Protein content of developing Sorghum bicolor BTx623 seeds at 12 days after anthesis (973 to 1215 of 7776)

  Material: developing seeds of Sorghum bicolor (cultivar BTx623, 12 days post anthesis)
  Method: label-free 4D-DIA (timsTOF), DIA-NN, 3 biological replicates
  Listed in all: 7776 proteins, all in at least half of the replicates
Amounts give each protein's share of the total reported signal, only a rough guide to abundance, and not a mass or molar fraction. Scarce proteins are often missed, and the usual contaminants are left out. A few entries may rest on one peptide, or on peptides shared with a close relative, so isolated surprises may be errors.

rank,symbol,protein,share (ppm)
973,SORBI_3009G029700,acetylornithine transaminase,190
974,SORBI_3007G214700,FAS1 domain-containing protein,190
975,SORBI_3001G520300,Dolichyl-diphosphooligosaccharide--protein glycosyltransferase subunit 1,190
976,SORBI_3002G111200,Tropinone reductase-like 3,190
977,SORBI_3008G190500,Plasma membrane ATPase,190
978,SORBI_3001G131600,Costars family protein,190
979,SORBI_3002G322400,Thioredoxin domain-containing protein,190
980,SORBI_3001G125800,Lipoxygenase,190
981,SORBI_3003G249900,persulfide dioxygenase,190
982,SORBI_3006G048700,Acyl-[acyl-carrier-protein] desaturase,190
983,SORBI_3010G207400,Protein kinase domain-containing protein,190
984,SORBI_3001G513600,Methyltransferase,190
985,SORBI_3001G492000,Uncharacterized protein,190
986,SORBI_3001G088200,Strictosidine synthase conserved region domain-containing protein,190
987,SORBI_3003G366400,Uricase,190
988,SORBI_3004G166500,N-carbamoylputrescine amidase,190
989,SORBI_3010G251100,RNA helicase,190
990,SORBI_3001G099800,DNA/RNA-binding protein Alba-like domain-containing protein,190
991,SORBI_3001G064500,Uncharacterized protein,190
992,SORBI_3009G256200,Uncharacterized protein,190
993,SORBI_3004G272100,Phosphoribulokinase,190
994,SORBI_3004G281700,Uncharacterized protein,190
995,SORBI_3006G052400,Sm domain-containing protein,190
996,SORBI_3001G168500,Serpin domain-containing protein,190
997,SORBI_3001G046900,"Photosystem I reaction center subunit II, chloroplastic",190
998,SORBI_3002G070200,Bifunctional inhibitor/plant lipid transfer protein/seed storage helical domain-containing protein,190
999,SORBI_3006G005400,VWFA domain-containing protein,190
1000,SORBI_3002G306600,PCI domain-containing protein,190
1001,SORBI_3001G069900,Inosine-5'-monophosphate dehydrogenase,190
1002,SORBI_3004G318100,UMP-CMP kinase,180
1003,SORBI_3009G120100,Signal peptidase complex catalytic subunit SEC11,180
1004,SORBI_3002G257200,Uridine kinase,180
1005,SORBI_3007G190100,Pyruvate dehydrogenase E1 component subunit beta,180
1006,SORBI_3003G294800,Phytocyanin domain-containing protein,180
1007,SORBI_3002G353500,RuvB-like helicase,180
1008,SORBI_3001G147300,VOC domain-containing protein,180
1009,SORBI_3005G231900,Uncoupling protein,180
1010,SORBI_3006G106000,Ran guanine nucleotide release factor,180
1011,SORBI_3001G514100,glutathione transferase,180
1012,SORBI_3005G001400,Signal recognition particle receptor subunit beta,180
1013,SORBI_3007G039400,tyrosine--tRNA ligase,180
1014,SORBI_3007G114200,Uncharacterized protein,180
1015,SORBI_3003G050400,Phospholipase D,180
1016,SORBI_3001G433800,CTLH domain-containing protein,180
1017,SORBI_3001G416600,"UDP-glucose 4,6-dehydratase",180
1018,SORBI_3006G213800,"2,4-dienoyl-CoA reductase [(3E)-enoyl-CoA-producing]",180
1019,SORBI_3006G256600,Plastid lipid-associated protein/fibrillin conserved domain-containing protein,180
1020,SORBI_3001G408900,Thioredoxin domain-containing protein,180
1021,SORBI_3009G055900,FAS1 domain-containing protein,180
1022,SORBI_3002G356400,"NADH dehydrogenase [ubiquinone] iron-sulfur protein 4, mitochondrial",180
1023,SORBI_3007G007900,Uncharacterized protein,180
1024,SORBI_3007G194100,Purple acid phosphatase,180
1025,SORBI_3003G288600,Reticulon-like protein,180
1026,SORBI_3001G085200,X8 domain-containing protein,180
1027,Sb24P17cg_100,NADP-dependent D-sorbitol-6-phosphate dehydrogenase,180
1028,SORBI_3002G266300,Inositol-tetrakisphosphate 1-kinase 6,180
1029,SORBI_3004G324300,Uncharacterized protein,180
1030,SORBI_3006G012500,Protein transport protein Sec24-like,180
1031,SORBI_3002G159900,Sugar phosphate transporter domain-containing protein,180
1032,SORBI_3007G054800,valine--tRNA ligase,180
1033,SORBI_3002G423500,T-complex protein 1 subunit zeta,180
1034,LSM3,,180
1035,SORBI_3003G373100,CRAL-TRIO domain-containing protein,180
1036,SORBI_3010G153100,Endoplasmic reticulum transmembrane protein,180
1037,SORBI_3006G265600,dolichyl-diphosphooligosaccharide--protein glycotransferase,180
1038,petD,Cytochrome b6-f complex subunit 4,180
1039,SORBI_3002G244500,ATP phosphoribosyltransferase,180
1040,SORBI_3010G106900,Ketose-bisphosphate aldolase class-II family protein,180
1041,SORBI_3002G050900,Cell wall hydroxyproline-rich glycoprotein,180
1042,SORBI_3006G088000,"Protein TIC 40, chloroplastic",180
1043,SORBI_3001G436300,Chloride conductance regulatory protein ICln,180
1044,SORBI_3008G173000,pyruvate dehydrogenase (acetyl-transferring),180
1045,SORBI_3002G361900,WPP domain-containing protein,180
1046,SORBI_3004G161900,Acetyl-coenzyme A synthetase,180
1047,SORBI_3004G082900,AAA+ ATPase domain-containing protein,180
1048,SORBI_3002G297900,Iron-binding zinc finger CDGSH type domain-containing protein,180
1049,SORBI_3001G206200,NADPH-protochlorophyllide oxidoreductase,180
1050,SORBI_3002G125800,"phosphoglucomutase (alpha-D-glucose-1,6-bisphosphate-dependent)",180
1051,SORBI_3003G302466,DOG1 domain-containing protein,180
1052,SORBI_3010G238700,Uncharacterized protein,180
1053,SORBI_3001G538800,Dual specificity protein phosphatase 4,170
1054,SORBI_3001G533700,Protein kinase domain-containing protein,170
1055,SORBI_3009G027000,"Isovaleryl-CoA dehydrogenase, mitochondrial",170
1056,SORBI_3005G013300,EGF-like calcium-binding domain-containing protein,170
1057,SORBI_3007G047300,Caffeic acid 3-O-methyltransferase,170
1058,SORBI_3003G342000,Uncharacterized protein,170
1059,SORBI_3001G455000,"Probable glucan 1,3-alpha-glucosidase",170
1060,SORBI_3006G267200,Pyruvate kinase,170
1061,psbE,Cytochrome b559 subunit alpha,170
1062,SORBI_3002G301200,Carboxypeptidase,170
1063,SORBI_3001G148900,5-methyltetrahydropteroyltriglutamate--homocysteine S-methyltransferase,170
1064,SORBI_3001G116100,Threonine dehydratase,170
1065,SORBI_3005G145201,14-3-3 domain-containing protein,170
1066,SORBI_3008G135500,Uncharacterized protein,170
1067,SORBI_3008G068900,Uncharacterized protein,170
1068,SORBI_3004G056900,"Chlorophyll a-b binding protein, chloroplastic",170
1069,SORBI_3006G260300,Oryzain beta chain,170
1070,SORBI_3003G377100,Acyl-[acyl-carrier-protein] desaturase,170
1071,SORBI_3004G065300,Nucleoid-associated protein,170
1072,SORBI_3010G184000,DNA/RNA-binding protein Alba-like domain-containing protein,170
1073,SORBI_3008G113000,Purple acid phosphatase,170
1074,SORBI_3001G166401,Fe2OG dioxygenase domain-containing protein,170
1075,SORBI_3006G030100,Uncharacterized protein,170
1076,SORBI_3008G133600,diaminopimelate epimerase,170
1077,SORBI_3005G098700,GH18 domain-containing protein,170
1078,SORBI_3001G380500,Macro domain-containing protein,170
1079,SORBI_3001G226000,Pre-mRNA-processing factor 19,170
1080,SORBI_3006G232600,Phytoene dehydrogenase,170
1081,SORBI_3003G078400,Peptidase A1 domain-containing protein,170
1082,SORBI_3004G183200,NADH dehydrogenase [ubiquinone] 1 beta subcomplex subunit 3-B,170
1083,SORBI_3001G525000,Pectate lyase superfamily protein domain-containing protein,170
1084,SORBI_3009G227700,ARM repeat superfamily protein,170
1085,SORBI_3001G201400,RNA helicase,170
1086,SORBI_3007G013900,Glycine zipper 2TM domain-containing protein,170
1087,SORBI_3001G517500,Uncharacterized protein,170
1088,SORBI_3003G190500,Peptidase M20 dimerisation domain-containing protein,170
1089,SORBI_3004G138800,Prefoldin subunit 1,170
1090,SORBI_3006G214200,4-aminobutyrate--pyruvate transaminase,170
1091,SORBI_3001G250300,procollagen-proline 4-dioxygenase,170
1092,SORBI_3003G301000,Calcyclin-binding protein,170
1093,SORBI_3006G214300,Uncharacterized protein,170
1094,SORBI_3007G079600,3-hydroxyacyl-[acyl-carrier-protein] dehydratase,170
1095,SORBI_3001G141700,U2A'/phosphoprotein 32 family A C-terminal domain-containing protein,170
1096,SORBI_3003G308300,Lysosomal Pro-X carboxypeptidase,170
1097,SORBI_3004G228200,Thioredoxin domain-containing protein,170
1098,SORBI_3006G269200,DUF3700 domain-containing protein,170
1099,SORBI_3004G145000,Importin N-terminal domain-containing protein,170
1100,SORBI_3010G190700,Alpha-L-arabinofuranosidase B arabinose-binding domain-containing protein,170
1101,SORBI_3008G055900,Transmembrane 9 superfamily member,170
1102,SORBI_3008G150300,Negatively light-regulated protein,170
1103,SORBI_3003G226500,Protein SGT1 homolog,160
1104,SORBI_3005G163700,CCT-theta,160
1105,SORBI_3003G002300,Sugar phosphate transporter domain-containing protein,160
1106,SORBI_3001G130400,Uncharacterized protein,160
1107,SORBI_3010G164500,Meiosis 5,160
1108,SORBI_3007G172600,"7,8-dihydroneopterin aldolase",160
1109,SORBI_3001G012500,glutathione transferase,160
1110,SORBI_3007G027200,Glycosyltransferase,160
1111,SORBI_3003G284700,"alpha,alpha-trehalose-phosphate synthase (UDP-forming)",160
1112,SORBI_3006G099800,Signal recognition particle 19 kDa protein,160
1113,SORBI_3007G183900,Ubiquitin-like domain-containing protein,160
1114,SORBI_3009G188300,UspA domain-containing protein,160
1115,SORBI_3006G009100,Dipeptidylpeptidase IV N-terminal domain-containing protein,160
1116,SORBI_3006G121100,Eukaryotic translation initiation factor 4B1,160
1117,SORBI_3003G130900,Glucosidase 2 subunit beta,160
1118,SORBI_3004G249300,Eukaryotic translation initiation factor 3 subunit M,160
1119,SORBI_3001G468600,serine--tRNA ligase,160
1120,SORBI_3010G008100,RRM domain-containing protein,160
1121,SORBI_3009G188000,NAD(P)H dehydrogenase (quinone),160
1122,SORBI_3010G003100,Monocopper oxidase-like protein SKU5,160
1123,SORBI_3010G129300,Peptidase A1 domain-containing protein,160
1124,SORBI_3007G140200,Lipocalin/cytosolic fatty-acid binding domain-containing protein,160
1125,SORBI_3007G217400,COP9 signalosome complex subunit 6,160
1126,SORBI_3007G004700,Ferredoxin,160
1127,SORBI_3007G225300,Nitronate monooxygenase domain-containing protein,160
1128,SORBI_3009G034700,Aspartic proteinase,160
1129,SORBI_3001G224400,eIF-(iso)4F 25 kDa subunit,160
1130,SORBI_3003G189700,PITH domain-containing protein,160
1131,SORBI_3004G151200,NTF2 domain-containing protein,160
1132,SORBI_3008G033200,DUF3700 domain-containing protein,160
1133,SORBI_3005G044000,Late embryogenesis abundant protein LEA-2 subgroup domain-containing protein,160
1134,SORBI_3003G104700,Protein RER1,160
1135,SORBI_3010G005000,Pectate lyase superfamily protein domain-containing protein,160
1136,SORBI_3008G153400,Ureidoglycolate hydrolase,160
1137,SORBI_3002G255400,peptidylprolyl isomerase,160
1138,SORBI_3002G379600,Phospho-2-dehydro-3-deoxyheptonate aldolase,160
1139,SORBI_3006G147600,low-specificity L-threonine aldolase,160
1140,SORBI_3001G171300,UDP-glucose 6-dehydrogenase,160
1141,SORBI_3001G004400,Importin N-terminal domain-containing protein,160
1142,SORBI_3003G403300,Sucrose-phosphate synthase,160
1143,SORBI_3007G165800,BAHD acyltransferase DCR,160
1144,SORBI_3004G182500,Uncharacterized protein,160
1145,SORBI_3003G292400,Malic enzyme,160
1146,SORBI_3001G235700,Translin,160
1147,SORBI_3004G319000,Subtilisin-like protease,160
1148,SORBI_3009G180800,"Glutamate-1-semialdehyde 2,1-aminomutase, chloroplastic",160
1149,SORBI_3001G132000,Fumarylacetoacetase-like C-terminal domain-containing protein,160
1150,SORBI_3007G192200,Bifunctional inhibitor/plant lipid transfer protein/seed storage helical domain-containing protein,160
1151,SORBI_3004G296800,3-isopropylmalate dehydratase,160
1152,SORBI_3002G014400,T-complex protein 1 subunit epsilon,160
1153,SORBI_3002G339600,Elongation factor 1-alpha,160
1154,SORBI_3003G169900,Uncharacterized protein,160
1155,SORBI_3002G281500,UspA domain-containing protein,160
1156,SORBI_3006G210800,"Oxygen-dependent coproporphyrinogen-III oxidase, chloroplastic",160
1157,SORBI_3007G028100,CTLH domain-containing protein,160
1158,SORBI_3003G338100,tRNA-binding domain-containing protein,160
1159,SORBI_3007G208300,N-acyl-aliphatic-L-amino acid amidohydrolase,160
1160,SORBI_3008G186200,malate dehydrogenase,160
1161,SORBI_3008G037000,Purple acid phosphatase,160
1162,SORBI_3004G027500,RuvB-like helicase,160
1163,SORBI_3003G129500,Argonaute 4,160
1164,SORBI_3002G340900,SEC7 domain-containing protein,160
1165,SORBI_3003G215700,"ATP synthase subunit epsilon, mitochondrial",160
1166,SORBI_3002G204000,PDZ domain-containing protein,160
1167,SORBI_3001G101900,SCP domain-containing protein,160
1168,SORBI_3004G040900,W2 domain-containing protein,160
1169,SORBI_3004G096500,K Homology domain-containing protein,160
1170,SORBI_3009G199200,folate gamma-glutamyl hydrolase,150
1171,SORBI_3006G102000,Plastid lipid-associated protein/fibrillin conserved domain-containing protein,150
1172,SORBI_3003G210100,Stress-response A/B barrel domain-containing protein,150
1173,SORBI_3003G030700,Uncharacterized protein,150
1174,SORBI_3001G047200,Neprosin PEP catalytic domain-containing protein,150
1175,SORBI_3003G047100,2-hydroxyacyl-CoA lyase,150
1176,SORBI_3006G213400,MGS-like domain-containing protein,150
1177,SORBI_3006G250200,Amino acid transporter transmembrane domain-containing protein,150
1178,SORBI_3010G019900,NADP-dependent oxidoreductase domain-containing protein,150
1179,SORBI_3004G070700,Secondary thiamine-phosphate synthase enzyme,150
1180,SORBI_3003G427200,Uridine 5'-monophosphate synthase,150
1181,SORBI_3009G226400,Dynamin-related protein 5A,150
1182,SORBI_3010G080300,N-acyl-aliphatic-L-amino acid amidohydrolase,150
1183,SORBI_3005G054900,4-coumarate--CoA ligase,150
1184,SORBI_3009G207100,Delta(3)-Delta(2)-enoyl-CoA isomerase,150
1185,SORBI_3006G257001,Trafficking protein particle complex subunit,150
1186,SORBI_3009G129800,Dienelactone hydrolase domain-containing protein,150
1187,SORBI_3010G279000,Clathrin light chain,150
1188,SORBI_3005G050200,Abscisic stress ripening,150
1189,SORBI_3003G338700,Non-specific lipid-transfer protein,150
1190,SORBI_3009G255100,Band 7 domain-containing protein,150
1191,SORBI_3001G007300,RNase III domain-containing protein,150
1192,SORBI_3004G261500,ribose-phosphate diphosphokinase,150
1193,SORBI_3009G062000,Ribosomal protein/NADH dehydrogenase domain-containing protein,150
1194,SORBI_3003G312200,Signal recognition particle 54 kDa protein,150
1195,SORBI_3002G230600,Glucose-6-phosphate isomerase,150
1196,SORBI_3006G217700,Gamma-soluble NSF attachment protein,150
1197,SORBI_3004G235200,"ATP synthase delta chain, chloroplastic",150
1198,SORBI_3001G141300,RRM domain-containing protein,150
1199,SORBI_3002G375800,Alanine aminotransferase 2,150
1200,SORBI_3009G104000,RanBD1 domain-containing protein,150
1201,SORBI_3003G200200,Uncharacterized protein,150
1202,SORBI_3004G038100,Uncharacterized protein,150
1203,SORBI_3007G218600,uracil phosphoribosyltransferase,150
1204,SORBI_3006G058100,Clp R domain-containing protein,150
1205,SORBI_3003G005800,Salt stress root protein RS1,150
1206,SORBI_3003G322532,40S ribosomal protein S25,150
1207,SORBI_3003G124300,Glutaredoxin-dependent peroxiredoxin,150
1208,SORBI_3001G509500,glutamate--tRNA ligase,150
1209,SORBI_3010G134100,Mitochondrial glycoprotein,150
1210,SORBI_3003G155300,dihydrolipoyl dehydrogenase,150
1211,SORBI_3007G025400,glyceraldehyde-3-phosphate dehydrogenase (phosphorylating),150
1212,SORBI_3006G185700,Superoxide dismutase copper chaperone,150
1213,SORBI_3008G171300,MPBQ/MBSQ family SAM-binding methyltransferase profile domain-containing protein,150
1214,SORBI_3001G397000,Argininosuccinate lyase,150
1215,SORBI_3003G274400,Histone-binding protein RBBP4-like N-terminal domain-containing protein,150